== Proteins associated with gold nanoparticles biosynthesized by Escherichia coli DH5α ==

Escherichia coli DH5α was grown in LB broth to log phase, then moved into phosphate-buffered saline containing chloroauric acid. The bacteria reduce the gold ions and release gold nanoparticles coated with bacterial material. The particles were collected from the filtered, cell-free supernatant by centrifugation, and their protein coat was analysed. The coated particles were studied as immune adjuvants, because bacterial components activate innate pattern-recognition receptors.

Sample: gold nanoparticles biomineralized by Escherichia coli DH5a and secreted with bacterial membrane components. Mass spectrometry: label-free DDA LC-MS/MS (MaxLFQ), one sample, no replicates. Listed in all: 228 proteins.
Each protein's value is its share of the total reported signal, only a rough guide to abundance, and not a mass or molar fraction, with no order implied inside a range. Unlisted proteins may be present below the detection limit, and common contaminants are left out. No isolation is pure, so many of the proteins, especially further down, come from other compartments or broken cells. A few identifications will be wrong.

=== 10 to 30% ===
rplC – Large ribosomal subunit protein uL3

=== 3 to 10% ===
eno – Enolase | usual location: cytoplasm and cytoskeleton
fimA – Type-1 fimbrial protein, A chain | usual location: fimbrium
groEL – Chaperonin GroEL | usual location: cytoplasm
hupA – DNA-binding protein HU-alpha | usual location: cytoplasm and nucleoid
hupB – DNA-binding protein HU-beta
ihfA – Integration host factor subunit alpha | usual location: cytoplasm and nucleoid

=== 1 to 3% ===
dcrB – Inner membrane lipoprotein DcrB
gapA – Glyceraldehyde-3-phosphate dehydrogenase A
lpp – Major outer membrane lipoprotein Lpp
ompC – Outer membrane porin C
osmY – Osmotically-inducible protein Y
rplI – Large ribosomal subunit protein bL9
rplJ – Large ribosomal subunit protein uL10
rplK – Large ribosomal subunit protein uL11
rplN – Large ribosomal subunit protein uL14
rplX – Large ribosomal subunit protein uL24
rpmD – Large ribosomal subunit protein uL30
rpsE – Small ribosomal subunit protein uS5
rpsJ – Small ribosomal subunit protein uS10
rpsO – Small ribosomal subunit protein uS15
tufB/tufA – Elongation factor Tu 2
yjeI – Uncharacterized protein YjeI

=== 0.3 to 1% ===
bamB – Outer membrane protein assembly factor BamB | usual location: cell outer membrane
cspC – Cold shock-like protein CspC | usual location: cytoplasm
ettA – Energy-dependent translational throttle protein EttA | usual location: cytoplasm
fbaA – Fructose-bisphosphate aldolase class 2
lamB – Maltoporin | usual location: cell outer membrane
malE – Maltose/maltodextrin-binding periplasmic protein | usual location: periplasm
mdh – Malate dehydrogenase
metQ – D-methionine-binding lipoprotein MetQ | usual location: cell membrane
mglB – D-galactose/methyl-galactoside binding periplasmic protein MglB | usual location: periplasm
ompA – Outer membrane protein A | usual location: cell outer membrane
osmC – Peroxiredoxin OsmC | usual location: cytoplasm
pta – Phosphate acetyltransferase | usual location: cytoplasm
rcsF – Outer membrane lipoprotein RcsF | usual location: cell outer membrane
rplF – Large ribosomal subunit protein uL6
rplU – Large ribosomal subunit protein bL21
rpsN – Small ribosomal subunit protein uS14
skp – Chaperone protein Skp | usual location: periplasm
slyB – Outer membrane lipoprotein SlyB | usual location: cell outer membrane
sra – Stationary-phase-induced ribosome-associated protein | usual location: cytoplasm
sucB – Dihydrolipoyllysine-residue succinyltransferase component of 2-oxoglutarate dehydrogenase complex
tig – Trigger factor | usual location: cytoplasm
tktA – Transketolase 1
tmaR – Pole-localizer protein TmaR | usual location: cytoplasm
ubiK – Ubiquinone biosynthesis accessory factor UbiK | usual location: cytoplasm
wrbA – NAD(P)H dehydrogenase (quinone)
ybjP – Uncharacterized lipoprotein YbjP | usual location: cell membrane
ydgH – Protein YdgH
yiaD – Probable lipoprotein YiaD | usual location: cell inner membrane and cell outer membrane

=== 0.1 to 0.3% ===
aceF – Dihydrolipoyllysine-residue acetyltransferase component of pyruvate dehydrogenase complex
acnB – Aconitate hydratase B
acs – Acetyl-coenzyme A synthetase
aroK – Shikimate kinase 1
cspE – Cold shock-like protein CspE
degP – Periplasmic serine endoprotease DegP
dnaK – Chaperone protein DnaK
dps – DNA protection during starvation protein
dsbA – Thiol:disulfide interchange protein DsbA
fabG – 3-oxoacyl-[acyl-carrier-protein] reductase FabG
glmS – Glutamine--fructose-6-phosphate aminotransferase [isomerizing]
glpK – Glycerol kinase
grcA – Autonomous glycyl radical cofactor
groES – Co-chaperonin GroES
hdeB – Acid stress chaperone HdeB
hns – DNA-binding protein H-NS
katG – Catalase-peroxidase
lysS – Lysine--tRNA ligase
lysU – Lysine--tRNA ligase, heat inducible
mlaC – Intermembrane phospholipid transport system binding protein MlaC
pgk – Phosphoglycerate kinase
rplA – Large ribosomal subunit protein uL1
rplL – Large ribosomal subunit protein bL12
rplO – Large ribosomal subunit protein uL15
rplR – Large ribosomal subunit protein uL18
rplS – Large ribosomal subunit protein bL19
rplV – Large ribosomal subunit protein uL22
rplW – Large ribosomal subunit protein uL23
rpsA – Small ribosomal subunit protein bS1
rpsD – Small ribosomal subunit protein uS4
rpsF – Small ribosomal subunit protein bS6
rpsI – Small ribosomal subunit protein uS9
rpsR – Small ribosomal subunit protein bS18
slp – Outer membrane protein Slp
talB – Transaldolase B
tcyJ – L-cystine-binding protein TcyJ
typA – GTP-binding protein TypA/BipA
valS – Valine--tRNA ligase
ybaY – Uncharacterized lipoprotein YbaY
yegP – UPF0339 protein YegP

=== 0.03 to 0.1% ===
adhE – Bifunctional aldehyde-alcohol dehydrogenase AdhE
ansB – L-asparaginase 2 | usual location: periplasm
aphA – Class B acid phosphatase | usual location: periplasm
deoC – Deoxyribose-phosphate aldolase | usual location: cytoplasm
deoD – Purine nucleoside phosphorylase DeoD-type
fadL – Long-chain fatty acid transport protein | usual location: cell outer membrane
frdA – Fumarate reductase flavoprotein subunit | usual location: cell inner membrane
fusA – Elongation factor G | usual location: cytoplasm
gadB – Glutamate decarboxylase beta | usual location: cytoplasm and membrane
glnH – Glutamine-binding periplasmic protein | usual location: periplasm
glpQ – Glycerophosphodiester phosphodiesterase, periplasmic | usual location: periplasm
grpE – Protein GrpE | usual location: cytoplasm
htpG – Chaperone protein HtpG | usual location: cytoplasm and cell inner membrane
icd – Isocitrate dehydrogenase [NADP]
ihfB – Integration host factor subunit beta | usual location: cytoplasm
infB – Translation initiation factor IF-2 | usual location: cytoplasm
lptA – Lipopolysaccharide export system protein LptA | usual location: periplasm
mdtE – Multidrug resistance protein MdtE | usual location: cell inner membrane
ompW – Outer membrane protein W | usual location: cell outer membrane
pal – Peptidoglycan-associated lipoprotein | usual location: cell outer membrane
pflB – Formate acetyltransferase 1 | usual location: cytoplasm
pstS – Phosphate-binding protein PstS | usual location: periplasm
rbfA – 30S ribosome-binding factor | usual location: cytoplasm
ridA – 2-iminobutanoate/2-iminopropanoate deaminase | usual location: cytoplasm
rplQ – Large ribosomal subunit protein bL17
rpsB – Small ribosomal subunit protein uS2
rpsC – Small ribosomal subunit protein uS3
rpsL – Small ribosomal subunit protein uS12
rpsM – Small ribosomal subunit protein uS13
sodA – Superoxide dismutase [Mn]
stpA – DNA-binding protein StpA | usual location: cytoplasm and nucleoid
sucC – Succinate--CoA ligase [ADP-forming] subunit beta
sucD – Succinate--CoA ligase [ADP-forming] subunit alpha
surA – Chaperone SurA | usual location: periplasm
talA – Transaldolase A | usual location: cytoplasm
tolB – Tol-Pal system protein TolB | usual location: periplasm
udp – Uridine phosphorylase | usual location: cytoplasm
ytfB – Cell division protein YtfB | usual location: cell inner membrane

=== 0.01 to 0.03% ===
aceE – Pyruvate dehydrogenase E1 component
artI – Putative ABC transporter arginine-binding protein 2 | usual location: periplasm
aspA – Aspartate ammonia-lyase
aspC – Aspartate aminotransferase | usual location: cytoplasm
bamA – Outer membrane protein assembly factor BamA | usual location: cell outer membrane
cysK – Cysteine synthase A
degQ – Periplasmic pH-dependent serine endoprotease DegQ | usual location: periplasm
eco – Ecotin | usual location: periplasm
fklB – FKBP-type 22 kDa peptidyl-prolyl cis-trans isomerase | usual location: cytoplasm and periplasm
guaC – GMP reductase
hflC – Modulator of FtsH protease HflC | usual location: cell inner membrane
malM – Maltose operon periplasmic protein | usual location: periplasm
nlpD – Murein hydrolase activator NlpD | usual location: cell inner membrane
nuoA – NADH-quinone oxidoreductase subunit A | usual location: cell inner membrane
ompR – DNA-binding dual transcriptional regulator OmpR | usual location: cytoplasm
ompX – Outer membrane protein X | usual location: cell outer membrane
oppA – Periplasmic oligopeptide-binding protein OppA | usual location: periplasm
ptsI – Phosphoenolpyruvate-protein phosphotransferase | usual location: cytoplasm
pykA – Pyruvate kinase II
pykF – Pyruvate kinase I
rlpA – Endolytic peptidoglycan transglycosylase RlpA | usual location: cell membrane
rplB – Large ribosomal subunit protein uL2
rplD – Large ribosomal subunit protein uL4
rplE – Large ribosomal subunit protein uL5
rpmA – Large ribosomal subunit protein bL27
rpmE – Large ribosomal subunit protein bL31
rpoC – DNA-directed RNA polymerase subunit beta'
sdhA – Succinate dehydrogenase flavoprotein subunit | usual location: cell inner membrane
seqA – Negative modulator of initiation of replication | usual location: cytoplasm
serS – Serine--tRNA ligase | usual location: cytoplasm
ydcH – Uncharacterized protein YdcH
ydgA – Protein YdgA | usual location: cell inner membrane
yebC – Probable transcriptional regulatory protein YebC | usual location: cytoplasm
yfcZ – UPF0381 protein YfcZ
yjiM – Putative dehydratase subunit YjiM
zwf – Glucose-6-phosphate 1-dehydrogenase

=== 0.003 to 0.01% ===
agp – Glucose-1-phosphatase | usual location: periplasm
arcA – Aerobic respiration control protein ArcA | usual location: cytoplasm
bamC – Outer membrane protein assembly factor BamC | usual location: cell outer membrane
btuB – Vitamin B12 transporter BtuB | usual location: cell outer membrane
clpB – Chaperone protein ClpB | usual location: cytoplasm
dapD – 2,3,4,5-tetrahydropyridine-2,6-dicarboxylate N-succinyltransferase | usual location: cytoplasm
fabF – 3-oxoacyl-[acyl-carrier-protein] synthase 2
ftnA – Bacterial non-heme ferritin | usual location: cytoplasm
ftsY – Signal recognition particle receptor FtsY | usual location: cell inner membrane and cytoplasm
glyA – Serine hydroxymethyltransferase | usual location: cytoplasm
glyQ – Glycine--tRNA ligase alpha subunit | usual location: cytoplasm
glyS – Glycine--tRNA ligase beta subunit | usual location: cytoplasm
gmhA – Phosphoheptose isomerase | usual location: cytoplasm
guaB – Inosine-5'-monophosphate dehydrogenase
hemL – Glutamate-1-semialdehyde 2,1-aminomutase | usual location: cytoplasm
hslU – ATP-dependent protease ATPase subunit HslU | usual location: cytoplasm
iadA – Isoaspartyl dipeptidase | usual location: cytoplasm
lolB – Outer-membrane lipoprotein LolB | usual location: cell outer membrane
manX – PTS system mannose-specific EIIAB component | usual location: cytoplasm and cell inner membrane
minD – Septum site-determining protein MinD | usual location: cell inner membrane
mltA – Membrane-bound lytic murein transglycosylase A | usual location: cell outer membrane
mreB – Cell shape-determining protein MreB | usual location: cytoplasm
ompF – Outer membrane porin F | usual location: cell outer membrane
osmE – Osmotically-inducible putative lipoprotein OsmE | usual location: cell inner membrane
pcnB – Poly(A) polymerase I | usual location: cytoplasm and cell inner membrane
pgi – Glucose-6-phosphate isomerase | usual location: cytoplasm
pnp – Polyribonucleotide nucleotidyltransferase | usual location: cytoplasm
ptsH – Phosphocarrier protein HPr | usual location: cytoplasm
pyrG – CTP synthase | usual location: cytoplasm
rplM – Large ribosomal subunit protein uL13
rplT – Large ribosomal subunit protein bL20
rpoA – DNA-directed RNA polymerase subunit alpha
rpoB – DNA-directed RNA polymerase subunit beta
rpoD – RNA polymerase sigma factor RpoD | usual location: cytoplasm
rpsH – Small ribosomal subunit protein uS8
secB – Protein-export protein SecB | usual location: cytoplasm
secD – Protein translocase subunit SecD | usual location: cell inner membrane
thrS – Threonine--tRNA ligase | usual location: cytoplasm
tktB – Transketolase 2
tolC – Outer membrane protein TolC | usual location: cell outer membrane
tsf – Elongation factor Ts | usual location: cytoplasm
ybhC – Putative acyl-CoA thioester hydrolase YbhC | usual location: cell outer membrane
ydhF – Oxidoreductase YdhF
yeaY – Uncharacterized lipoprotein YeaY | usual location: cell membrane
yedD – Uncharacterized lipoprotein YedD | usual location: cell membrane
yjdC – HTH-type transcriptional regulator YjdC

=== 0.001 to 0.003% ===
atpC – ATP synthase epsilon chain | usual location: cell inner membrane
btuR – Corrinoid adenosyltransferase | usual location: cytoplasm
dtd – D-aminoacyl-tRNA deacylase | usual location: cytoplasm
fimC – Chaperone protein FimC | usual location: periplasm
fliC – Flagellin | usual location: secreted and bacterial flagellum
gldA – Glycerol dehydrogenase
grxD – Glutaredoxin 4 | usual location: cytoplasm
ispA – Farnesyl diphosphate synthase | usual location: cytoplasm
nuoC – NADH-quinone oxidoreductase subunit C/D | usual location: cytoplasm and cell inner membrane
pepQ – Xaa-Pro dipeptidase
pheS – Phenylalanine--tRNA ligase alpha subunit | usual location: cytoplasm
ppsA – Phosphoenolpyruvate synthase
prc – Tail-specific protease | usual location: cell inner membrane
prfC – Peptide chain release factor RF3 | usual location: cytoplasm
yggN – Uncharacterized protein YggN

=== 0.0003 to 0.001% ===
mipA – MltA-interacting protein | usual location: cell outer membrane
pheT – Phenylalanine--tRNA ligase beta subunit | usual location: cytoplasm

The top of the list combines nucleoid-binding proteins (HU-alpha, HU-beta, IHF-alpha) and many ribosomal proteins with envelope proteins. These include outer membrane proteins such as OmpC, Lpp and BamB, periplasmic binding proteins such as MetQ, MglB and MalE, and the type-1 fimbrial subunit FimA. This suggests the particle coat carries outer membrane and periplasmic material together with cytoplasmic proteins, some of which may come from cells that lysed during gold exposure. Values are each protein's share of the total measured intensity, not absolute amounts, and come from a single sample pooled from three independent preparations.